Title: APZ42_017195 (Dehydrogenase/reductase SDR family member 4) in Daphnia magna

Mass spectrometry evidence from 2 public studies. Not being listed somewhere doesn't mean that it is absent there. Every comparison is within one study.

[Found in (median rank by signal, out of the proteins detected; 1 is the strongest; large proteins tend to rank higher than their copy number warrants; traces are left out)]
• gut | rank 110 of 5000 (1 study)
• whole body | rank 250 of 4400 (1 study)
• whole organism | rank 900 of 2300 (1 study)

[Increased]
• polystyrene microplastics vs control — whole Daphnia magna — 2.9-fold (n=5)